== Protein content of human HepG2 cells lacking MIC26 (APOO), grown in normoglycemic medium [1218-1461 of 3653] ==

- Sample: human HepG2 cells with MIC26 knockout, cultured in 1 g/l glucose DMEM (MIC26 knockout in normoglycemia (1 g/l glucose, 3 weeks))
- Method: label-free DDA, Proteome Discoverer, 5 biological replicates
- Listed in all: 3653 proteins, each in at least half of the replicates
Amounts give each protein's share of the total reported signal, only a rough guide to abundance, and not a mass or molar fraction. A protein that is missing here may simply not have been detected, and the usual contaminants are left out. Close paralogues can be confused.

Rank	Symbol	Protein	Amount (ppm)
1218	CCAR1	Cell division cycle and apoptosis regulator protein 1	78
1219	DHCR24	Delta(24)-sterol reductase	78
1220	TRIM25	E3 ubiquitin/ISG15 ligase TRIM25	78
1221	MRPS22	Small ribosomal subunit protein mS22	78
1222	NAPA	Alpha-soluble NSF attachment protein	78
1223	PFAS	Phosphoribosylformylglycinamidine synthase	78
1224	ST6GAL1	Beta-galactoside alpha-2,6-sialyltransferase 1	78
1225	COLGALT1	Procollagen galactosyltransferase 1	78
1226	LARP1	La-related protein 1	78
1227	NUP98	Nuclear pore complex protein Nup98-Nup96	78
1228	RAB6A	Ras-related protein Rab-6A	77
1229	HM13	Signal peptide peptidase	77
1230	ANXA11	Annexin A11	77
1231	SNRPF	Small nuclear ribonucleoprotein F	77
1232	LAMC1	Laminin subunit gamma-1	77
1233	PRPF40A	Pre-mRNA-processing factor 40 homolog A	77
1234	CD2AP	CD2-associated protein	77
1235	SNW1	SNW domain-containing protein 1	77
1236	TTC38	Tetratricopeptide repeat protein 38	76
1237	ASPSCR1	Tether containing UBX domain for GLUT4	76
1238	NOC4L	Nucleolar complex protein 4 homolog	76
1239	TOP1	DNA topoisomerase 1	76
1240	MTREX	Exosome RNA helicase MTR4	76
1241	NCLN	BOS complex subunit NCLN	76
1242	HIBCH	3-hydroxyisobutyryl-CoA hydrolase, mitochondrial	76
1243	UFL1	E3 UFM1-protein ligase 1	76
1244	YAP1	Transcriptional coactivator YAP1	76
1245	SLC16A1	Monocarboxylate transporter 1	76
1246	COBLL1	Cordon-bleu protein-like 1	76
1247	MRPL1	Large ribosomal subunit protein uL1m	75
1248	FTCD	Formimidoyltransferase-cyclodeaminase	75
1249	CIAPIN1	Anamorsin	75
1250	UQCRFS1	Cytochrome b-c1 complex subunit Rieske, mitochondrial	75
1251	HRAS	GTPase HRas	75
1252	ITPA	Inosine triphosphate pyrophosphatase	75
1253	EIF3F	Eukaryotic translation initiation factor 3 subunit F	75
1254	SPATS2L	SPATS2-like protein	75
1255	ILKAP	Integrin-linked kinase-associated serine/threonine phosphatase 2C	74
1256	FAHD2A	Oxaloacetate tautomerase FAHD2A, mitochondrial	74
1257	NUP214	Nuclear pore complex protein Nup214	74
1258	SNRPD3	Small nuclear ribonucleoprotein Sm D3	74
1259	TCERG1	Transcription elongation regulator 1	74
1260	ZMPSTE24	CAAX prenyl protease 1 homolog	74
1261	A1BG	Alpha-1B-glycoprotein	74
1262	ELP1	Elongator complex protein 1	74
1263	AIFM2	Ferroptosis suppressor protein 1	74
1264	DYNC1I2	Cytoplasmic dynein 1 intermediate chain 2	74
1265	NDUFAF2	NADH dehydrogenase [ubiquinone] 1 alpha subcomplex assembly factor 2	74
1266	ARF4	ADP-ribosylation factor 4	73
1267	SNRNP40	U5 small nuclear ribonucleoprotein 40 kDa protein	73
1268	DECR2	Peroxisomal 2,4-dienoyl-CoA reductase [(3E)-enoyl-CoA-producing]	73
1269	ECPAS	Proteasome adapter and scaffold protein ECM29	73
1270	SRSF11	Serine/arginine-rich splicing factor 11	73
1271	PDHX	Pyruvate dehydrogenase protein X component, mitochondrial	73
1272	TOR1AIP1	Torsin-1A-interacting protein 1	73
1273	EPHA2	Ephrin type-A receptor 2	72
1274	KLC4	Kinesin light chain 4	72
1275	CAPN1	Calpain-1 catalytic subunit	72
1276	DNAJC10	DnaJ homolog subfamily C member 10	72
1277	ATP5ME	ATP synthase F(0) complex subunit e, mitochondrial	71
1278	TSN	Translin	71
1279	RIDA	2-iminobutanoate/2-iminopropanoate deaminase	71
1280	ACTR2	Actin-related protein 2	71
1281	VPS4B	Vacuolar protein sorting-associated protein 4B	71
1282	PUS1	Pseudouridylate synthase 1 homolog	71
1283	STAT1	Signal transducer and activator of transcription 1-alpha/beta	70
1284	CPSF2	Cleavage and polyadenylation specificity factor subunit 2	70
1285	NECTIN2	Nectin-2	70
1286	ABCF1	ATP-binding cassette sub-family F member 1	70
1287	C2orf72	Uncharacterized protein C2orf72	70
1288	GAA	Lysosomal alpha-glucosidase	70
1289	ROCK2	Rho-associated protein kinase 2	70
1290	HACD3	Very-long-chain (3R)-3-hydroxyacyl-CoA dehydratase 3	70
1291	FERMT2	Fermitin family homolog 2	70
1292	DRG1	Developmentally-regulated GTP-binding protein 1	70
1293	PHPT1	14 kDa phosphohistidine phosphatase	70
1294	ATAD3B	ATPase family AAA domain-containing protein 3B	70
1295	DHX30	ATP-dependent RNA helicase DHX30	70
1296	TBL2	Transducin beta-like protein 2	70
1297	PES1	Pescadillo homolog	70
1298	DYNLRB1	Dynein light chain roadblock-type 1	69
1299	MARCHF5	E3 ubiquitin-protein ligase MARCHF5	69
1300	RAB21	Ras-related protein Rab-21	69
1301	RAB18	Ras-related protein Rab-18	69
1302	SQOR	Sulfide:quinone oxidoreductase, mitochondrial	69
1303	MIA3	Transport and Golgi organization protein 1 homolog	68
1304	NDUFB4	NADH dehydrogenase [ubiquinone] 1 beta subcomplex subunit 4	68
1305	NSUN2	RNA cytosine C(5)-methyltransferase NSUN2	68
1306	PDXP	Chronophin	68
1307	PSMD13	26S proteasome non-ATPase regulatory subunit 13	68
1308	SNX1	Sorting nexin-1	68
1309	SMCHD1	Structural maintenance of chromosomes flexible hinge domain-containing protein 1	68
1310	NQO2	Ribosyldihydronicotinamide dehydrogenase [quinone]	67
1311	CDK11B	Cyclin-dependent kinase 11B	67
1312	UBE2K	Ubiquitin-conjugating enzyme E2 K	67
1313	ACADS	Short-chain specific acyl-CoA dehydrogenase, mitochondrial	67
1314	DCTN1	Dynactin subunit 1	67
1315	CXADR	Coxsackievirus and adenovirus receptor	67
1316	ALDH1L2	Mitochondrial 10-formyltetrahydrofolate dehydrogenase	67
1317	EARS2	Nondiscriminating glutamyl-tRNA synthetase EARS2, mitochondrial	67
1318	EIF2S2	Eukaryotic translation initiation factor 2 subunit 2	67
1319	CAMSAP3	Calmodulin-regulated spectrin-associated protein 3	66
1320	GRHPR	Glyoxylate reductase/hydroxypyruvate reductase	66
1321	AGRN	Agrin	66
1322	IDI1	Isopentenyl-diphosphate Delta-isomerase 1	66
1323	MPHOSPH10	U3 small nucleolar ribonucleoprotein protein MPP10	66
1324	NEU1	Sialidase-1	66
1325	SRP54	Signal recognition particle subunit SRP54	65
1326	OTUB1	Ubiquitin thioesterase OTUB1	65
1327	TMOD3	Tropomodulin-3	65
1328	RBM6	RNA-binding protein 6	65
1329	SMC1A	Structural maintenance of chromosomes protein 1A	65
1330	FAHD1	Oxaloacetate tautomerase FAHD1, mitochondrial	65
1331	CYFIP1	Cytoplasmic FMR1-interacting protein 1	65
1332	NDUFS5	NADH dehydrogenase [ubiquinone] iron-sulfur protein 5	65
1333	NOL6	Nucleolar protein 6	65
1334	SAE1	SUMO-activating enzyme subunit 1	64
1335	IPO7	Importin-7	64
1336	ENSEMBL:ENSBTAP00000037665	(Bos taurus) similar to Pregnancy zone protein, partial	64
1337	NOMO2	BOS complex subunit NOMO2	64
1338	EXOSC4	Exosome complex component RRP41	64
1339	ADI1	Acireductone dioxygenase	64
1340	AFDN	Afadin	64
1341	NUP210	Nuclear pore membrane glycoprotein 210	64
1342	CTSA	Lysosomal protective protein	63
1343	WFS1	Wolframin	63
1344	PRRC2A	Protein PRRC2A	63
1345	ENSEMBL:ENSBTAP00000032840	(Bos taurus) similar to apolipoprotein B, partial	63
1346	AKAP1	A-kinase anchor protein 1, mitochondrial	63
1347	SLTM	SAFB-like transcription modulator	63
1348	HNMT	Histamine N-methyltransferase	63
1349	H2BC21	Histone H2B type 2-E	62
1350	CAMK2D	Calcium/calmodulin-dependent protein kinase type II subunit delta	62
1351	MAP4K4	Mitogen-activated protein kinase kinase kinase kinase 4	62
1352	LGALS1	Galectin-1	62
1353	UBQLN1	Ubiquilin-1	62
1354	DNPEP	Aspartyl aminopeptidase	62
1355	MRPL37	Large ribosomal subunit protein mL37	62
1356	EIF3K	Eukaryotic translation initiation factor 3 subunit K	62
1357	RBM3	RNA-binding protein 3	62
1358	RBM4	RNA-binding protein 4	62
1359	BZW1	eIF5-mimic protein 2	62
1360	LAMP2	Lysosome-associated membrane glycoprotein 2	62
1361	LUC7L2	Putative RNA-binding protein Luc7-like 2	62
1362	RPL35	Large ribosomal subunit protein uL29	61
1363	NUP35	Nucleoporin NUP35	61
1364	NDUFS8	NADH dehydrogenase [ubiquinone] iron-sulfur protein 8, mitochondrial	61
1365	MCM3	DNA replication licensing factor MCM3	61
1366	PCYOX1	Prenylcysteine oxidase 1	61
1367	UBE2M	NEDD8-conjugating enzyme Ubc12	61
1368	GPHN	Gephyrin	61
1369	UCHL5	Ubiquitin carboxyl-terminal hydrolase isozyme L5	61
1370	CLGN	Calmegin	61
1371	RPL30	Large ribosomal subunit protein eL30	61
1372	MRPS7	Small ribosomal subunit protein uS7m	61
1373	SEPTIN11	Septin-11	61
1374	GMPPA	Mannose-1-phosphate guanylyltransferase regulatory subunit alpha	61
1375	EPS8L2	Epidermal growth factor receptor kinase substrate 8-like protein 2	61
1376	ATP5MF	ATP synthase F(0) complex subunit f, mitochondrial	61
1377	TMEM59	Transmembrane protein 59	61
1378	NDUFS6	NADH dehydrogenase [ubiquinone] iron-sulfur protein 6, mitochondrial	60
1379	UBXN4	UBX domain-containing protein 4	60
1380	SGTA	Small glutamine-rich tetratricopeptide repeat-containing protein alpha	60
1381	PLPBP	Pyridoxal phosphate homeostasis protein	60
1382	CDV3	Protein CDV3 homolog	60
1383	MRPS18B	Small ribosomal subunit protein mS40	60
1384	ARG2	Arginase-2, mitochondrial	60
1385	NAT10	RNA cytidine acetyltransferase	60
1386	FKBP4	Peptidyl-prolyl cis-trans isomerase FKBP4	60
1387	DPYS	Dihydropyrimidinase	60
1388	SEC16A	Protein transport protein Sec16A	59
1389	DBNL	Drebrin-like protein	59
1390	HMGN4	High mobility group nucleosome-binding domain-containing protein 4	59
1391	ZFPL1	Zinc finger protein-like 1	59
1392	GCDH	Glutaryl-CoA dehydrogenase, mitochondrial	59
1393	GLRX	Glutaredoxin-1	59
1394	PPP1R12A	Protein phosphatase 1 regulatory subunit 12A	59
1395	TFAM	Transcription factor A, mitochondrial	59
1396	KPNA3	Importin subunit alpha-4	59
1397	STIM1	Stromal interaction molecule 1	58
1398	CTNNA1	Catenin alpha-1	58
1399	CNPY3	Protein canopy homolog 3	58
1400	SQLE	Squalene monooxygenase	58
1401	SAR1A	Small COPII coat GTPase SAR1A	57
1402	VPS4A	Vacuolar protein sorting-associated protein 4A	57
1403	SMARCE1	SWI/SNF-related matrix-associated actin-dependent regulator of chromatin subfamily E member 1	57
1404	CPSF7	Cleavage and polyadenylation specificity factor subunit 7	57
1405	MACROH2A2	Core histone macro-H2A.2	57
1406	UBFD1	Ubiquitin domain-containing protein UBFD1	57
1407	PAWR	PRKC apoptosis WT1 regulator protein	57
1408	PSMB7	Proteasome subunit beta type-7	57
1409	HACD2	Very-long-chain (3R)-3-hydroxyacyl-CoA dehydratase 2	57
1410	HDAC1	Histone deacetylase 1	57
1411	CTSC	Dipeptidyl peptidase 1	57
1412	STARD10	START domain-containing protein 10	57
1413	HMOX2	Heme oxygenase 2	57
1414	OPA1	Dynamin-like GTPase OPA1, mitochondrial	57
1415	YARS2	Tyrosine--tRNA ligase, mitochondrial	57
1416	DAZAP1	DAZ-associated protein 1	56
1417	MPDU1	Mannose-P-dolichol utilization defect 1 protein	56
1418	FDFT1	Squalene synthase	56
1419	FTSJ3	pre-rRNA 2'-O-ribose RNA methyltransferase FTSJ3	56
1420	TUBB2A	Tubulin beta-2A chain	56
1421	MRE11	Double-strand break repair protein MRE11	56
1422	ITGA2	Integrin alpha-2	56
1423	STRAP	Serine-threonine kinase receptor-associated protein	56
1424	G3BP2	Ras GTPase-activating protein-binding protein 2	56
1425	UBA6	Ubiquitin-like modifier-activating enzyme 6	56
1426	CIRBP	Cold-inducible RNA-binding protein	56
1427	ENOPH1	Enolase-phosphatase E1	56
1428	DUSP3	Dual specificity protein phosphatase 3	56
1429	PITPNB	Phosphatidylinositol transfer protein beta isoform	56
1430	FN3K	Fructosamine-3-kinase	56
1431	GLUL	Glutamine synthetase	56
1432	GSTA2	Glutathione S-transferase A2	55
1433	ZNRF3	E3 ubiquitin-protein ligase ZNRF3	55
1434	PARD6B	Partitioning defective 6 homolog beta	55
1435	UBE2V2	Ubiquitin-conjugating enzyme E2 variant 2	55
1436	SCML2	Sex comb on midleg-like protein 2	55
1437	CHD4	Chromodomain-helicase-DNA-binding protein 4	55
1438	ACTG1	Actin, cytoplasmic 2	55
1439	MRPL46	Large ribosomal subunit protein mL46	55
1440	EXOSC6	Exosome complex component MTR3	55
1441	UQCRQ	Cytochrome b-c1 complex subunit 8	55
1442	ZCCHC8	Zinc finger CCHC domain-containing protein 8	55
1443	PDF	Peptide deformylase, mitochondrial	55
1444	UTP18	U3 small nucleolar RNA-associated protein 18 homolog	55
1445	MGAT1	Alpha-1,3-mannosyl-glycoprotein 2-beta-N-acetylglucosaminyltransferase	55
1446	SAP18	Histone deacetylase complex subunit SAP18	54
1447	AP3B1	AP-3 complex subunit beta-1	54
1448	DKC1	H/ACA ribonucleoprotein complex subunit DKC1	54
1449	COPG2	Coatomer subunit gamma-2	54
1450	LYZ	Lysozyme C	54
1451	TXLNA	Alpha-taxilin	54
1452	AP2A2	AP-2 complex subunit alpha-2	54
1453	RAVER1	Ribonucleoprotein PTB-binding 1	53
1454	PRKCA	Protein kinase C alpha type	53
1455	CARS2	Probable cysteine--tRNA ligase, mitochondrial	53
1456	CLTA	Clathrin light chain A	53
1457	SSR3	Translocon-associated protein subunit gamma	53
1458	POLDIP2	Polymerase delta-interacting protein 2	53
1459	SAMHD1	Deoxynucleoside triphosphate triphosphohydrolase SAMHD1	53
1460	AK1	Adenylate kinase isoenzyme 1	53
1461	MRPL44	Large ribosomal subunit protein mL44	53